## LOC100280449 – Pyrophosphate--fructose 6-phosphate 1-phosphotransferase subunit alpha in Zea mays

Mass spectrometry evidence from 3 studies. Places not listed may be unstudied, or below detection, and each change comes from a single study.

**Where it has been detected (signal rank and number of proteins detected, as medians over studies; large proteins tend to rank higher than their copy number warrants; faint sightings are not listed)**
- root; rank 570 of 1000 (2 studies, 460 to 680)
- leaf; rank 820 of 1500 (1 study)
- embryo; rank 910 of 1700 (1 study)